Mus musculus Zfp444 (Zinc finger protein 444) [Q3TDV8]

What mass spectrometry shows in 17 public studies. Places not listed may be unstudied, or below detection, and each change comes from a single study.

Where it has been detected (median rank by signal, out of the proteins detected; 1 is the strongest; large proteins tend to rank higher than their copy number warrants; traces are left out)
• Hepa 1-6 cells  #1100 of 4500 (1 study)
• quadriceps muscle  #1000 of 3100 (1 study)
• hepatoma cells  #3900 of 8600 (1 study)
• pancreatic cancer cells  #4200 of 7100 (1 study)
• neural progenitor cells  #4000 of 6300 (1 study)
• Th17 cells  #4000 of 6000 (1 study)
• cortical neurons  #4000 of 6000 (1 study)
• IMG microglial cells  #4800 of 7700 (2 studies, 4600 to 4900)
• posterior presomitic mesoderm  #4800 of 7800 (1 study)
• CD8+ T cells  #5000 of 7900 (1 study)
• anterior presomitic mesoderm  #4900 of 7500 (1 study)
• kidney  #4700 of 6800 (1 study)
• pluripotent stem cells  #4800 of 7000 (1 study)
• somites  #5000 of 7500 (1 study)

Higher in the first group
• CD3/CD28 stimulation for 48 h vs not stimulated, Foxk1 knockout — CD8+ T cells from wild-type mice — 1.5x (n=4)
• 96 h vs 0 h — mouse embryonic stem cell-derived gastruloids — quantified only in 96 h (n=3)
• tirapazamine-resistant subline (kept in 5 µM tirapazamine) vs parental line — mouse MH22a hepatoma cells — 1.4x (n=3)

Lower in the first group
• IgE, IL-4 and IL-33 vs untreated — cultured primary mouse mast cells — 2.1x (n=4)